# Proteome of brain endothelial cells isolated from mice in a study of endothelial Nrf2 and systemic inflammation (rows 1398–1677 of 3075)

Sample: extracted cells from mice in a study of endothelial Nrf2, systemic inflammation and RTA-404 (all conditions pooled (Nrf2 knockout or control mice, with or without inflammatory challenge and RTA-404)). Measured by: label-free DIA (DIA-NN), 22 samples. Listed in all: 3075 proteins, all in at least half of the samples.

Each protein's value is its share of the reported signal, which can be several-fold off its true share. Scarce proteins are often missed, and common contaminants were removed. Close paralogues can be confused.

1398. Sec24c (Sec24 related gene family, member C (S. cerevisiae)) — 49 ppm
1399. Arpc1a (Actin-related protein 2/3 complex subunit 1A) — 49 ppm
1400. Rybp (RING1 and YY1-binding protein) — 48 ppm
1401. Crk (Adapter molecule crk) — 48 ppm
1402. Pkp4 (Plakophilin-4) — 48 ppm
1403. Pcnp (PEST proteolytic signal-containing nuclear protein) — 48 ppm
1404. Gps1 (COP9 signalosome complex subunit 1) — 48 ppm
1405. Gipc3 (PDZ domain-containing protein GIPC3) — 48 ppm
1406. Mthfd1 (C-1-tetrahydrofolate synthase, cytoplasmic) — 48 ppm
1407. Sema7a (Semaphorin-7A) — 48 ppm
1408. Fnbp1l (Formin-binding protein 1-like) — 48 ppm
1409. Ank1 (Ankyrin-1) — 48 ppm
1410. Cog8 (Conserved oligomeric Golgi complex subunit 8) — 48 ppm
1411. Ero1a (ERO1-like protein alpha) — 48 ppm
1412. Acad9 (Complex I assembly factor ACAD9, mitochondrial) — 48 ppm
1413. Kank4 (KN motif and ankyrin repeat domain-containing protein 4) — 48 ppm
1414. Bmpr2 (Bone morphogenetic protein receptor type-2) — 48 ppm
1415. Slc44a2 (Choline transporter-like protein 2) — 48 ppm
1416. Slk (STE20-like serine/threonine-protein kinase) — 48 ppm
1417. Dysf (Dysferlin) — 47 ppm
1418. Trappc8 (Trafficking protein particle complex 8) — 47 ppm
1419. Fxyd5 (FXYD domain-containing ion transport regulator 5) — 47 ppm
1420. Srp14 (Signal recognition particle 14 kDa protein) — 47 ppm
1421. Ppp1cb (Serine/threonine-protein phosphatase PP1-beta catalytic subunit) — 47 ppm
1422. Otud4 (OTU domain-containing protein 4) — 47 ppm
1423. Adh1 (Alcohol dehydrogenase 1) — 47 ppm
1424. Ppp1r9b (Neurabin-2) — 47 ppm
1425. Smarcb1 (SWI/SNF-related matrix-associated actin-dependent regulator of chromatin subfamily B member 1) — 47 ppm
1426. Vcam1 (Vascular cell adhesion protein 1) — 47 ppm
1427. Vapb (Vesicle-associated membrane protein-associated protein B) — 47 ppm
1428. Actr10 (Actin-related protein 10) — 47 ppm
1429. Tom1l2 (TOM1-like protein 2) — 47 ppm
1430. Nudt21 (Cleavage and polyadenylation specificity factor subunit 5) — 47 ppm
1431. Sec11a (Signal peptidase complex catalytic subunit SEC11A) — 47 ppm
1432. Afg3l2 (Mitochondrial inner membrane m-AAA protease component AFG3L2) — 47 ppm
1433. Gm21992 (Predicted gene 21992) — 47 ppm
1434. Tecpr1 (Tectonin beta-propeller repeat-containing protein 1) — 47 ppm
1435. Ago2 (Protein argonaute-2) — 47 ppm
1436. Xpnpep1 (Xaa-Pro aminopeptidase 1) — 47 ppm
1437. Ranbp3 (Ran-binding protein 3) — 46 ppm
1438. Syne1 (Nesprin-1) — 46 ppm
1439. Nup54 (Nuclear pore complex protein Nup54) — 46 ppm
1440. Prps1 (Ribose-phosphate pyrophosphokinase 1) — 46 ppm
1441. Tmem245 (Transmembrane protein 245) — 46 ppm
1442. Nmi (N-myc-interactor) — 46 ppm
1443. Sf3b5 (Splicing factor 3B subunit 5) — 46 ppm
1444. Acox1 (Peroxisomal acyl-coenzyme A oxidase 1) — 46 ppm
1445. Cab39 (Calcium-binding protein 39) — 46 ppm
1446. Maz (MYC-associated zinc finger protein (purine-binding transcription factor)) — 46 ppm
1447. Prkar1a (cAMP-dependent protein kinase type I-alpha regulatory subunit) — 46 ppm
1448. Gimap1 (GTPase, IMAP family member 1) — 46 ppm
1449. Hagh (Hydroxyacylglutathione hydrolase, mitochondrial) — 46 ppm
1450. Usp7 (Ubiquitin carboxyl-terminal hydrolase 7) — 46 ppm
1451. Son (Protein SON) — 46 ppm
1452. Stt3b (dolichyl-diphosphooligosaccharide--protein glycotransferase) — 46 ppm
1453. Nherf1 (Na(+)/H(+) exchange regulatory cofactor NHE-RF1) — 46 ppm
1454. Rab5a (Ras-related protein Rab-5A) — 46 ppm
1455. Lrch3 (DISP complex protein LRCH3) — 46 ppm
1456. Syap1 (Synapse-associated protein 1) — 45 ppm
1457. Ube2v2 (Ubiquitin-conjugating enzyme E2 variant 2) — 45 ppm
1458. Arhgef1 (Rho guanine nucleotide exchange factor (GEF) 1) — 45 ppm
1459. Sel1l (Protein sel-1 homolog 1) — 45 ppm
1460. Psmc4 (26S proteasome regulatory subunit 6B) — 45 ppm
1461. Stk24 (Serine/threonine-protein kinase 24) — 45 ppm
1462. Afap1l1 (Actin filament-associated protein 1-like 1) — 45 ppm
1463. Arpc5 (Actin-related protein 2/3 complex subunit 5) — 45 ppm
1464. Fkbp5 (Peptidyl-prolyl cis-trans isomerase FKBP5) — 45 ppm
1465. Faim (Fas apoptotic inhibitory molecule 1) — 45 ppm
1466. Tmx3 (Protein disulfide-isomerase TMX3) — 45 ppm
1467. Lsm12 (Protein LSM12) — 45 ppm
1468. Aars1 (Alanine--tRNA ligase, cytoplasmic) — 45 ppm
1469. Supt5h (Transcription elongation factor SPT5) — 45 ppm
1470. Atrn (Attractin) — 45 ppm
1471. Nup155 (Nuclear pore complex protein Nup155) — 44 ppm
1472. Ftl1 (Ferritin light chain 1) — 44 ppm
1473. Atp2b1 (Plasma membrane calcium-transporting ATPase 1) — 44 ppm
1474. Trir (Telomerase RNA component interacting RNase) — 44 ppm
1475. Plcb4 (1-phosphatidylinositol 4,5-bisphosphate phosphodiesterase) — 44 ppm
1476. Mtch1 (Mitochondrial carrier homolog 1) — 44 ppm
1477. Mpst (3-mercaptopyruvate sulfurtransferase) — 44 ppm
1478. Plcg1 (1-phosphatidylinositol 4,5-bisphosphate phosphodiesterase gamma-1) — 44 ppm
1479. Mif (Macrophage migration inhibitory factor) — 44 ppm
1480. Klf12 (Krueppel-like factor 12) — 44 ppm
1481. Dab2 (Disabled homolog 2) — 44 ppm
1482. Rangap1 (Ran GTPase-activating protein 1) — 44 ppm
1483. Dnm3 (Dynamin-3) — 44 ppm
1484. Abi1 (Abl interactor 1) — 44 ppm
1485. Fga (Fibrinogen alpha chain) — 44 ppm
1486. Nqo2 (Ribosyldihydronicotinamide dehydrogenase [quinone]) — 43 ppm
1487. Sec23ip (SEC23-interacting protein) — 43 ppm
1488. Yars1 (Tyrosine--tRNA ligase, cytoplasmic) — 43 ppm
1489. Mcf2l (Guanine nucleotide exchange factor DBS) — 43 ppm
1490. Srp72 (Signal recognition particle subunit SRP72) — 43 ppm
1491. Dnajc5 (DnaJ homolog subfamily C member 5) — 43 ppm
1492. Rars1 (Arginine--tRNA ligase, cytoplasmic) — 43 ppm
1493. Rps27 (Small ribosomal subunit protein eS27) — 43 ppm
1494. Eif3j1/Eif3j2 (Eukaryotic translation initiation factor 3 subunit J-A) — 43 ppm
1495. Polr2c (DNA-directed RNA polymerase II subunit RPB3) — 43 ppm
1496. Glo1 (Lactoylglutathione lyase) — 43 ppm
1497. Pck2 (Phosphoenolpyruvate carboxykinase [GTP], mitochondrial) — 43 ppm
1498. Epn2 (Epsin-2) — 43 ppm
1499. Rps6ka4 (Ribosomal protein S6 kinase alpha-4) — 43 ppm
1500. Prep (Prolyl endopeptidase) — 43 ppm
1501. Tbc1d4 (TBC1 domain family member 4) — 43 ppm
1502. Luzp1 (Leucine zipper protein 1) — 43 ppm
1503. Fip1l1 (Pre-mRNA 3'-end-processing factor FIP1) — 43 ppm
1504. Hibch (3-hydroxyisobutyryl-CoA hydrolase, mitochondrial) — 43 ppm
1505. Cnn2 (Calponin-2) — 43 ppm
1506. Lims2 (LIM and senescent cell antigen-like-containing domain protein 2) — 43 ppm
1507. Bst2 (Bone marrow stromal antigen 2) — 42 ppm
1508. Bag3 (BAG family molecular chaperone regulator 3) — 42 ppm
1509. Eif5 (Eukaryotic translation initiation factor 5) — 42 ppm
1510. Cdc42ep4 (Cdc42 effector protein 4) — 42 ppm
1511. Fyco1 (FYVE and coiled-coil domain-containing protein 1) — 42 ppm
1512. Irgm1 (Immunity-related GTPase family M protein 1) — 42 ppm
1513. Ssr1 (Translocon-associated protein subunit alpha) — 42 ppm
1514. Gtpbp4 (GTP-binding protein 4) — 42 ppm
1515. Ppme1 (Protein phosphatase methylesterase 1) — 42 ppm
1516. Ddx46 (Probable ATP-dependent RNA helicase DDX46) — 42 ppm
1517. Vsir (V-type immunoglobulin domain-containing suppressor of T-cell activation) — 42 ppm
1518. Actl6a (Actin-like protein 6A) — 42 ppm
1519. Lama1 (Laminin subunit alpha-1) — 42 ppm
1520. Ddx17 (Probable ATP-dependent RNA helicase DDX17) — 42 ppm
1521. Gpcpd1 (Glycerophosphocholine phosphodiesterase GPCPD1) — 42 ppm
1522. Pspc1 (Paraspeckle component 1) — 42 ppm
1523. Maip1 (m-AAA protease-interacting protein 1, mitochondrial) — 42 ppm
1524. Map2k1 (Dual specificity mitogen-activated protein kinase kinase 1) — 41 ppm
1525. Hgs (Hepatocyte growth factor-regulated tyrosine kinase substrate) — 41 ppm
1526. Adcy4 (Adenylate cyclase type 4) — 41 ppm
1527. Smu1 (WD40 repeat-containing protein SMU1) — 41 ppm
1528. Atox1 (Copper transport protein ATOX1) — 41 ppm
1529. Strap (Serine-threonine kinase receptor-associated protein) — 41 ppm
1530. Upf1 (Regulator of nonsense transcripts 1) — 41 ppm
1531. Edc4 (Enhancer of mRNA-decapping protein 4) — 41 ppm
1532. Pds5b (Sister chromatid cohesion protein PDS5 homolog B) — 41 ppm
1533. Golga3 (Golgi autoantigen, golgin subfamily a, 3) — 41 ppm
1534. Mybbp1a (Myb-binding protein 1A) — 41 ppm
1535. Shroom4 (Protein Shroom4) — 41 ppm
1536. Prkag1 (5'-AMP-activated protein kinase subunit gamma-1) — 41 ppm
1537. Ube2m (NEDD8-conjugating enzyme Ubc12) — 41 ppm
1538. Kank2 (KN motif and ankyrin repeat domain-containing protein 2) — 41 ppm
1539. Sccpdh (Saccharopine dehydrogenase-like oxidoreductase) — 41 ppm
1540. Mtnd5 (NADH-ubiquinone oxidoreductase chain 5) — 41 ppm
1541. Pdcd10 (Programmed cell death protein 10) — 40 ppm
1542. Dock1 (Dedicator of cytokinesis protein 1) — 40 ppm
1543. G3bp2 (Ras GTPase-activating protein-binding protein 2) — 40 ppm
1544. Ptprm (Receptor-type tyrosine-protein phosphatase mu) — 40 ppm
1545. Ndufs4 (NADH dehydrogenase [ubiquinone] iron-sulfur protein 4, mitochondrial) — 40 ppm
1546. Gspt1 (Eukaryotic peptide chain release factor GTP-binding subunit ERF3A) — 40 ppm
1547. Chordc1 (Cysteine and histidine-rich domain-containing protein 1) — 40 ppm
1548. Rsl1d1 (Ribosomal L1 domain-containing protein 1) — 40 ppm
1549. Dkc1 (H/ACA ribonucleoprotein complex subunit DKC1) — 40 ppm
1550. Prdx3 (Thioredoxin-dependent peroxide reductase, mitochondrial) — 40 ppm
1551. Anxa1 (Annexin A1) — 40 ppm
1552. Sart3 (Spliceosome associated factor 3, U4/U6 recycling protein) — 40 ppm
1553. Lman2 (Vesicular integral-membrane protein VIP36) — 40 ppm
1554. Pdcl3 (Phosducin-like protein 3) — 40 ppm
1555. Fmo5 (Flavin-containing monooxygenase 5) — 40 ppm
1556. Hmox2 (Heme oxygenase 2) — 40 ppm
1557. Rbm17 (Splicing factor 45) — 40 ppm
1558. Clasp2 (CLIP-associating protein 2) — 39 ppm
1559. Psmb5 (Proteasome subunit beta type-5) — 39 ppm
1560. Tmem201 (Transmembrane protein 201) — 39 ppm
1561. Fgg (Fibrinogen gamma chain) — 39 ppm
1562. Psmb2 (Proteasome subunit beta type-2) — 39 ppm
1563. Dhx58 (ATP-dependent RNA helicase DHX58) — 39 ppm
1564. Eea1 (Early endosome antigen 1) — 39 ppm
1565. Cd9 (CD9 antigen) — 39 ppm
1566. Ppp5c (Serine/threonine-protein phosphatase 5) — 39 ppm
1567. Mesd (LRP chaperone MESD) — 39 ppm
1568. Nutf2 (Nuclear transport factor 2) — 39 ppm
1569. Chmp1a (Charged multivesicular body protein 1a) — 39 ppm
1570. Fn3krp (Ketosamine-3-kinase) — 39 ppm
1571. Magt1 (Dolichyl-diphosphooligosaccharide--protein glycosyltransferase subunit MAGT1) — 39 ppm
1572. Hsd17b10 (Hydroxysteroid (17-beta) dehydrogenase 10) — 39 ppm
1573. Sympk (Symplekin) — 39 ppm
1574. Cdc5l (Cell division cycle 5-like protein) — 39 ppm
1575. Lsm6 (U6 snRNA-associated Sm-like protein LSm6) — 39 ppm
1576. U2surp (U2 snRNP-associated SURP motif-containing protein) — 39 ppm
1577. Tomm34 (Mitochondrial import receptor subunit TOM34) — 39 ppm
1578. Ppp1ca (Serine/threonine-protein phosphatase PP1-alpha catalytic subunit) — 38 ppm
1579. Qki (KH domain-containing RNA-binding protein QKI) — 38 ppm
1580. Nolc1 (Nucleolar and coiled-body phosphoprotein 1) — 38 ppm
1581. Fgd5 (FYVE, RhoGEF and PH domain containing 5) — 38 ppm
1582. Eif3m (Eukaryotic translation initiation factor 3 subunit M) — 38 ppm
1583. Erc1 (ELKS/Rab6-interacting/CAST family member 1) — 38 ppm
1584. Cul3 (Cullin-3) — 38 ppm
1585. Ptprg (Receptor-type tyrosine-protein phosphatase gamma) — 38 ppm
1586. G6pdx (Glucose-6-phosphate 1-dehydrogenase X) — 38 ppm
1587. Trappc6b (Trafficking protein particle complex subunit 6B) — 38 ppm
1588. Aprt (Adenine phosphoribosyltransferase) — 38 ppm
1589. Scarb2 (Lysosome membrane protein 2) — 38 ppm
1590. Cnot3 (CCR4-NOT transcription complex subunit 3) — 38 ppm
1591. Rexo2 (Oligoribonuclease, mitochondrial) — 38 ppm
1592. Prpf40a (Pre-mRNA-processing factor 40 homolog A) — 38 ppm
1593. Bmx (Cytoplasmic tyrosine-protein kinase BMX) — 38 ppm
1594. Ahcyl2 (S-adenosylhomocysteine hydrolase-like 2) — 38 ppm
1595. Rbbp9 (Serine hydrolase RBBP9) — 38 ppm
1596. Pcyt1a (Choline-phosphate cytidylyltransferase A) — 38 ppm
1597. Ccdc91 (Coiled-coil domain-containing protein 91) — 38 ppm
1598. She (SH2 domain-containing adapter protein E) — 38 ppm
1599. Srp68 (Signal recognition particle subunit SRP68) — 38 ppm
1600. Sub1 (Activated RNA polymerase II transcriptional coactivator p15) — 37 ppm
1601. Pabpn1 (Polyadenylate-binding protein 2) — 37 ppm
1602. Arap3 (Arf-GAP with Rho-GAP domain, ANK repeat and PH domain-containing protein 3) — 37 ppm
1603. Fam76b (Protein FAM76B) — 37 ppm
1604. Npepl1 (Probable aminopeptidase NPEPL1) — 37 ppm
1605. Tmx1 (Thioredoxin-related transmembrane protein 1) — 37 ppm
1606. Cops4 (COP9 signalosome complex subunit 4) — 37 ppm
1607. Rabep2 (Rab GTPase-binding effector protein 2) — 37 ppm
1608. Plscr4 (Phospholipid scramblase 4) — 37 ppm
1609. Wdfy1 (WD repeat and FYVE domain-containing protein 1) — 37 ppm
1610. Psmd8 (26S proteasome non-ATPase regulatory subunit 8) — 37 ppm
1611. Ssbp1 (Single-stranded DNA-binding protein, mitochondrial) — 37 ppm
1612. Ubxn1 (UBX domain-containing protein 1) — 37 ppm
1613. Ndufaf2 (NADH dehydrogenase [ubiquinone] 1 alpha subcomplex assembly factor 2) — 37 ppm
1614. Lars1 (Leucine--tRNA ligase, cytoplasmic) — 37 ppm
1615. Plaa (Phospholipase A-2-activating protein) — 37 ppm
1616. Gnao1 (Guanine nucleotide-binding protein G(o) subunit alpha) — 37 ppm
1617. Des (Desmin) — 37 ppm
1618. Cfl2 (Cofilin-2) — 37 ppm
1619. Ctsa (Lysosomal protective protein) — 37 ppm
1620. Smc1b (Structural maintenance of chromosomes protein 1B) — 36 ppm
1621. Mtx1 (Metaxin 1) — 36 ppm
1622. Thop1 (Thimet oligopeptidase 1) — 36 ppm
1623. Psmc3 (26S proteasome regulatory subunit 6A) — 36 ppm
1624. Rufy1 (RUN and FYVE domain-containing protein 1) — 36 ppm
1625. Aqp1 (Aquaporin-1) — 36 ppm
1626. Slmap (Sarcolemmal membrane-associated protein) — 36 ppm
1627. Rrp1 (Ribosomal RNA processing protein 1 homolog A) — 36 ppm
1628. Tfam (Transcription factor A, mitochondrial) — 36 ppm
1629. Gpx4 (Phospholipid hydroperoxide glutathione peroxidase GPX4) — 36 ppm
1630. Fkbp3 (Peptidyl-prolyl cis-trans isomerase FKBP3) — 36 ppm
1631. Ppp1r7 (Protein phosphatase 1 regulatory subunit 7) — 36 ppm
1632. Glyr1 (Cytokine-like nuclear factor N-PAC) — 36 ppm
1633. Mccc2 (Methylcrotonoyl-CoA carboxylase beta chain, mitochondrial) — 36 ppm
1634. Arhgef12 (Rho guanine nucleotide exchange factor 12) — 36 ppm
1635. Thbs1 (Thrombospondin-1) — 36 ppm
1636. Vbp1 (Prefoldin subunit 3) — 36 ppm
1637. Ppp3ca (Protein phosphatase 3 catalytic subunit alpha) — 36 ppm
1638. Rpl14 (Large ribosomal subunit protein eL14) — 36 ppm
1639. Sf1 (Splicing factor 1) — 36 ppm
1640. Unc45a (Protein unc-45 homolog A) — 36 ppm
1641. Cmtr1 (Cap-specific mRNA (nucleoside-2'-O-)-methyltransferase 1) — 36 ppm
1642. Stat2 (Signal transducer and activator of transcription) — 36 ppm
1643. Sec24b (Sec24 related gene family, member B (S. cerevisiae)) — 36 ppm
1644. Stx16 (Syntaxin-16) — 36 ppm
1645. Osbp (Oxysterol-binding protein 1) — 35 ppm
1646. Slc39a8 (Metal cation symporter ZIP8) — 35 ppm
1647. Fxr1 (RNA-binding protein FXR1) — 35 ppm
1648. Srrm2 (Serine/arginine repetitive matrix protein 2) — 35 ppm
1649. Fkbp15 (FK506-binding protein 15) — 35 ppm
1650. Sparcl1 (SPARC-like protein 1) — 35 ppm
1651. Eif2ak2 (Interferon-induced, double-stranded RNA-activated protein kinase) — 35 ppm
1652. Elmo2 (Engulfment and cell motility protein 2) — 35 ppm
1653. Ssr3 (Translocon-associated protein subunit gamma) — 35 ppm
1654. Galk1 (Galactokinase) — 35 ppm
1655. Babam1 (BRISC and BRCA1-A complex member 1) — 35 ppm
1656. Slc38a10 (Solute carrier family 38 member 10) — 35 ppm
1657. Pcyox1 (Prenylcysteine oxidase 1) — 35 ppm
1658. Ahcyl1 (S-adenosylhomocysteine hydrolase-like protein 1) — 35 ppm
1659. Plpp1 (Phospholipid phosphatase 1) — 35 ppm
1660. Pcmtd1 (Protein-L-isoaspartate O-methyltransferase domain-containing protein 1) — 35 ppm
1661. Stk38 (Serine/threonine-protein kinase 38) — 35 ppm
1662. Uqcrq (Cytochrome b-c1 complex subunit 8) — 35 ppm
1663. Ankrd13a (Ankyrin repeat domain-containing protein 13A) — 35 ppm
1664. St13 (Hsc70-interacting protein) — 35 ppm
1665. Ubr4 (E3 ubiquitin-protein ligase UBR4) — 35 ppm
1666. Rragc (Ras-related GTP-binding protein C) — 35 ppm
1667. Rcn3 (Reticulocalbin-3) — 35 ppm
1668. Lrpprc (Leucine-rich PPR motif-containing protein, mitochondrial) — 35 ppm
1669. Sncg (Gamma-synuclein) — 35 ppm
1670. Cdipt (CDP-diacylglycerol--inositol 3-phosphatidyltransferase) — 34 ppm
1671. Eci2 (Enoyl-CoA delta isomerase 2) — 34 ppm
1672. Pitpnc1 (Cytoplasmic phosphatidylinositol transfer protein 1) — 34 ppm
1673. Nop58 (Nucleolar protein 58) — 34 ppm
1674. Nova2 (RNA-binding protein Nova-2) — 34 ppm
1675. Ptk2 (Focal adhesion kinase 1) — 34 ppm
1676. Cse1l (Exportin-2) — 34 ppm
1677. Ddx23 (RNA helicase) — 34 ppm